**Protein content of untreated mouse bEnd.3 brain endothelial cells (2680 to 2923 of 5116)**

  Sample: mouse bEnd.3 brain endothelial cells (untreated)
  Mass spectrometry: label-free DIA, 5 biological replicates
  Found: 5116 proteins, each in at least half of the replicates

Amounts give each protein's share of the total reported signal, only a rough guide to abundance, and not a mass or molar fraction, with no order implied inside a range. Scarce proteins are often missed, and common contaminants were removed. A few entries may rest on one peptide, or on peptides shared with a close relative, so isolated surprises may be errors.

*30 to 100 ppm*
gene name	description
Abcd1	ATP-binding cassette sub-family D member 1
Abhd16a	Phosphatidylserine lipase ABHD16A
Ace	Angiotensin-converting enzyme
Acy3	N-acyl-aromatic-L-amino acid amidohydrolase (carboxylate-forming)
Ado	2-aminoethanethiol dioxygenase
Adprs	ADP-ribosylhydrolase ARH3
Afap1l1	Actin filament-associated protein 1-like 1
Afg2a	ATPase family gene 2 protein homolog A
Agfg1	Arf-GAP domain and FG repeat-containing protein 1
Agpat4	1-acyl-sn-glycerol-3-phosphate acyltransferase delta
Ahsa2	Activator of 90 kDa heat shock protein ATPase homolog 2
Akap13	A-kinase anchor protein 13
Akt1s1	Proline-rich AKT1 substrate 1
Alg2	Alpha-1,3/1,6-mannosyltransferase ALG2
Anks1a	Ankyrin repeat and SAM domain-containing protein 1A
Aox1	Aldehyde oxidase 1
Apool	MICOS complex subunit Mic27
Aqp1	Aquaporin-1
Arfgef2	Brefeldin A-inhibited guanine nucleotide-exchange protein 2
Asap1	Arf-GAP with SH3 domain, ANK repeat and PH domain-containing protein 1
Aspscr1	Tether containing UBX domain for GLUT4
Atg5	Autophagy protein 5
Atg7	Ubiquitin-like modifier-activating enzyme ATG7
Atp6v0a2	V-type proton ATPase 116 kDa subunit a 2
Atp7a	Copper-transporting ATPase 1
Bag2	BAG family molecular chaperone regulator 2
Bcl2l1	Bcl-2-like protein 1
Brox	BRO1 domain-containing protein BROX
Camk1	Calcium/calmodulin-dependent protein kinase type 1
Cand2	Cullin-associated NEDD8-dissociated protein 2
Cdc23	Cell division cycle protein 23 homolog
Cep55	Centrosomal protein of 55 kDa
Cgnl1	Cingulin-like protein 1
Chchd4	Mitochondrial intermembrane space import and assembly protein 40
Cherp	Calcium homeostasis endoplasmic reticulum protein
Cirbp	Cold-inducible RNA-binding protein
Clasp2	CLIP-associating protein 2
Clec14a	C-type lectin domain family 14 member A
Cnot2	CCR4-NOT transcription complex subunit 2
Cnot3	CCR4-NOT transcription complex subunit 3
Commd2	COMM domain-containing protein 2
Cpd	Carboxypeptidase D
Cpsf3	Cleavage and polyadenylation specificity factor subunit 3
Creb1	Cyclic AMP-responsive element-binding protein 1
Dapk3	Death-associated protein kinase 3
Dctn6	Dynactin subunit 6
Ddrgk1	DDRGK domain-containing protein 1
Ddx47	Probable ATP-dependent RNA helicase DDX47
Dhx30	ATP-dependent RNA helicase DHX30
Diaph2	Protein diaphanous homolog 2
Dip2a	Disco-interacting protein 2 homolog A
Dip2b	Disco-interacting protein 2 homolog B
Dlg1	Disks large homolog 1
Dnaaf5	Dynein axonemal assembly factor 5
Dnajc1	DnaJ homolog subfamily C member 1
Dnajc5	DnaJ homolog subfamily C member 5
Dock4	Dedicator of cytokinesis protein 4
Dohh	Deoxyhypusine hydroxylase
Dpp7	Dipeptidyl peptidase 2
Edc3	Enhancer of mRNA-decapping protein 3
Efhd2	EF-hand domain-containing protein D2
Eif2b2	Translation initiation factor eIF2B subunit beta
Eif4ebp1	Eukaryotic translation initiation factor 4E-binding protein 1
Elp1	Elongator complex protein 1
Ercc5	DNA excision repair protein ERCC-5
Exoc3	Exocyst complex component 3
Exoc6	Exocyst complex component 6
Exosc5	Exosome complex component RRP46
Exosc9	Exosome complex component RRP45
Fahd1	Oxaloacetate tautomerase FAHD1, mitochondrial
Fchsd2	F-BAR and double SH3 domains protein 2
Flrt2	Leucine-rich repeat transmembrane protein FLRT2
Frg1	Protein FRG1
G6pc3	Glucose-6-phosphatase 3
Gabarapl2	Gamma-aminobutyric acid receptor-associated protein-like 2
Gga1	ADP-ribosylation factor-binding protein GGA1
Ggps1	Geranylgeranyl pyrophosphate synthase
Gkap1	G kinase-anchoring protein 1
Gnai3	Guanine nucleotide-binding protein G(i) subunit alpha-3
Gne	Bifunctional UDP-N-acetylglucosamine 2-epimerase/N-acetylmannosamine kinase
Golph3	Golgi phosphoprotein 3
Gpaa1	GPI-anchor transamidase component GPAA1
Gpkow	G-patch domain and KOW motifs-containing protein
Gsdmd	Gasdermin-D
Gsk3a	Glycogen synthase kinase-3 alpha
Gtf2e1	General transcription factor IIE subunit 1
Gtf2f2	General transcription factor IIF subunit 2
Gys1	Glycogen [starch] synthase, muscle
Hagh	Hydroxyacylglutathione hydrolase, mitochondrial
Hdac7	Histone deacetylase 7
Hdhd2	Haloacid dehalogenase-like hydrolase domain-containing protein 2
Iah1	Isoamyl acetate-hydrolyzing esterase 1 homolog
Ilkap	Integrin-linked kinase-associated serine/threonine phosphatase 2C
Irf3	Interferon regulatory factor 3
Iscu	Iron-sulfur cluster assembly enzyme ISCU
Jag1	Protein jagged-1
Kifbp	KIF-binding protein
Lactb2	Endoribonuclease LACTB2
Las1l	Ribosomal biogenesis protein LAS1L
Limd2	LIM domain-containing protein 2
Lin7c	Protein lin-7 homolog C
Ltn1	E3 ubiquitin-protein ligase listerin
Lyrm4	LYR motif-containing protein 4
Map4k4	Mitogen-activated protein kinase kinase kinase kinase 4
Mark2	Serine/threonine-protein kinase MARK2
Mettl16	RNA N(6)-adenosine-methyltransferase METTL16
Mgmt	Methylated-DNA--protein-cysteine methyltransferase
Mgst3	Glutathione S-transferase 3, mitochondrial
Micall1	MICAL-like protein 1
Mocs3	Adenylyltransferase and sulfurtransferase MOCS3
Mrpl10	Large ribosomal subunit protein uL10m
Mrpl21	Large ribosomal subunit protein bL21m
Mrpl24	Large ribosomal subunit protein uL24m
Mrpl40	Large ribosomal subunit protein mL40
Mrpl41	Large ribosomal subunit protein mL41
Mrpl47	Large ribosomal subunit protein uL29m
Mrpl49	Large ribosomal subunit protein mL49
Mrpl58	Large ribosomal subunit protein mL62
Mrps18b	Small ribosomal subunit protein mS40
Mrps24	Small ribosomal subunit protein uS3m
Mrps35	Small ribosomal subunit protein mS35
Mrps6	Small ribosomal subunit protein bS6m
Mthfd2	Bifunctional methylenetetrahydrofolate dehydrogenase/cyclohydrolase, mitochondrial
Myd88	Myeloid differentiation primary response protein MyD88
Naa10	N-alpha-acetyltransferase 10
Nemf	Ribosome quality control complex subunit NEMF
Nfia	Nuclear factor 1 A-type
Nherf1	Na(+)/H(+) exchange regulatory cofactor NHE-RF1
Nipsnap3b	Protein NipSnap homolog 3B
Nop9	Nucleolar protein 9
Ntmt1	N-terminal Xaa-Pro-Lys N-methyltransferase 1
Numb	Protein numb homolog
Nup160	Nuclear pore complex protein Nup160
Nup54	Nuclear pore complex protein Nup54
Nup58	Nucleoporin p58/p45
Osbpl11	Oxysterol-binding protein-related protein 11
Osbpl3	Oxysterol-binding protein-related protein 3
Oxr1	Oxidation resistance protein 1
Paf1	RNA polymerase II-associated factor 1 homolog
Parl	Presenilin-associated rhomboid-like protein, mitochondrial
Patl1	Protein PAT1 homolog 1
Pbxip1	Pre-B-cell leukemia transcription factor-interacting protein 1
Pds5b	Sister chromatid cohesion protein PDS5 homolog B
Pex14	Peroxisomal membrane protein PEX14
Pex19	Peroxisomal biogenesis factor 19
Pigu	GPI-anchor transamidase component PIGU
Pin4	Peptidyl-prolyl cis-trans isomerase NIMA-interacting 4
Pip4k2b	Phosphatidylinositol 5-phosphate 4-kinase type-2 beta
Pitpnc1	Cytoplasmic phosphatidylinositol transfer protein 1
Pkn3	Serine/threonine-protein kinase N3
Polr1c	DNA-directed RNA polymerases I and III subunit RPAC1
Pomp	Proteasome maturation protein
Ppil1	Peptidyl-prolyl cis-trans isomerase-like 1
Ppm1a	Protein phosphatase 1A
Ppp1r13b	Apoptosis-stimulating of p53 protein 1
Ppp1r13l	RelA-associated inhibitor
Ppp2r5e	Serine/threonine-protein phosphatase 2A 56 kDa regulatory subunit epsilon isoform
Ppp4r2	Serine/threonine-protein phosphatase 4 regulatory subunit 2
Pqbp1	Polyglutamine-binding protein 1
Prkar2a	cAMP-dependent protein kinase type II-alpha regulatory subunit
Prnp	Major prion protein
Prpf38b	Pre-mRNA-splicing factor 38B
Psme3	Proteasome activator complex subunit 3
Ptrhd1	Putative peptidyl-tRNA hydrolase PTRHD1
Q9D7E4	UPF0449 protein C19orf25 homolog
Qrich1	Transcriptional regulator QRICH1
Qtrt1	Queuine tRNA-ribosyltransferase catalytic subunit 1
Rab12	Ras-related protein Rab-12
Rab13	Ras-related protein Rab-13
Rab22a	Ras-related protein Rab-22A
Rab31	Ras-related protein Rab-31
Racgap1	Rac GTPase-activating protein 1
Ranbp10	Ran-binding protein 10
Ranbp3	Ran-binding protein 3
Rbfox2	RNA binding protein fox-1 homolog 2
Rbm42	RNA-binding protein 42
Rbms2	RNA-binding motif, single-stranded-interacting protein 2
Rdh11	Retinol dehydrogenase 11
Reps1	RalBP1-associated Eps domain-containing protein 1
Retreg3	Reticulophagy regulator 3
Rftn1	Raftlin
Ric8a	Chaperone Ric-8A
Rin3	Ras and Rab interactor 3
Rnps1	RNA-binding protein with serine-rich domain 1
Rrm2	Ribonucleoside-diphosphate reductase subunit M2
Rtp4	Receptor-transporting protein 4
Sf3a2	Splicing factor 3A subunit 2
Sf3b4	Splicing factor 3B subunit 4
Sh2d3c	SH2 domain-containing protein 3C
Sh3pxd2b	SH3 and PX domain-containing protein 2B
Shc1	SHC-transforming protein 1
Shoc2	Leucine-rich repeat protein SHOC-2
Slc30a1	Proton-coupled zinc antiporter SLC30A1
Slc7a5	Large neutral amino acids transporter small subunit 1
Smndc1	Survival of motor neuron-related-splicing factor 30
Smtn	Smoothelin
Smu1	WD40 repeat-containing protein SMU1
Snrk	SNF-related serine/threonine-protein kinase
Snrnp40	U5 small nuclear ribonucleoprotein 40 kDa protein
Sos1	Son of sevenless homolog 1
Spag7	Sperm-associated antigen 7
Spcs1	Signal peptidase complex subunit 1
Srsf10	Serine/arginine-rich splicing factor 10
Stau1	Double-stranded RNA-binding protein Staufen homolog 1
Stx5	Syntaxin-5
Supt4h1a/Supt4h1b	Transcription elongation factor SPT4-A
Supv3l1	ATP-dependent RNA helicase SUPV3L1, mitochondrial
Taco1	Translational activator of cytochrome c oxidase 1
Taok2	Serine/threonine-protein kinase TAO2
Tbc1d10b	TBC1 domain family member 10B
Thoc1	THO complex subunit 1
Thoc6	THO complex subunit 6 homolog
Timm10	Mitochondrial import inner membrane translocase subunit Tim10
Timm17b	Mitochondrial import inner membrane translocase subunit Tim17-B
Timmdc1	Complex I assembly factor TIMMDC1, mitochondrial
Tle3	Transducin-like enhancer protein 3
Tmem230	Transmembrane protein 230
Tmem30a	Cell cycle control protein 50A
Tmem88	Transmembrane protein 88
Tor1aip2	Torsin-1A-interacting protein 2
Tor4a	Torsin-4A
Trim47	E3 ubiquitin-protein ligase TRIM47
Trio	Triple functional domain protein
Trmt1	tRNA (guanine(26)-N(2))-dimethyltransferase
Trmt6	tRNA (adenine(58)-N(1))-methyltransferase non-catalytic subunit TRM6
Tsen15	tRNA-splicing endonuclease subunit Sen15
Tspo	Translocator protein
Tulp3	Tubby-related protein 3
Ube2a	Ubiquitin-conjugating enzyme E2 A
Ube2e3/Ube2e2	Ubiquitin-conjugating enzyme E2 E3
Ube2q1	Ubiquitin-conjugating enzyme E2 Q1
Ufsp1	Ufm1-specific protease 1
Unc45a	Protein unc-45 homolog A
Upf2	Regulator of nonsense transcripts 2
Vldlr	Very low-density lipoprotein receptor
Vps18	Vacuolar protein sorting-associated protein 18 homolog
Vps26b	Vacuolar protein sorting-associated protein 26B
Vps33a	Vacuolar protein sorting-associated protein 33A
Vps39	Vam6/Vps39-like protein
Wdr6	tRNA (34-2'-O)-methyltransferase regulator WDR6
Yipf4	Protein YIPF4
Zc3h4	Zinc finger CCCH domain-containing protein 4
Zdhhc13	Palmitoyltransferase ZDHHC13
Znf512	Zinc finger protein 512